Title: Sus scrofa dermatopontin (XP_003125697.1)

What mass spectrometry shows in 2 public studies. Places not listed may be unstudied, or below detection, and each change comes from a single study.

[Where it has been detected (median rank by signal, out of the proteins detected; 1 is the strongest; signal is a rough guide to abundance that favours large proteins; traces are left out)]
- skeletal muscle (upper arm) — no. 610 of 1600 (1 study)
- skeletal muscle — no. 640 of 1800 (2 studies, 520 to 770)
- biceps femoris muscle — no. 480 of 910 (1 study)
- skeletal muscle (thigh) — no. 740 of 1700 (1 study)
- heart — no. 1200 of 1700 (1 study)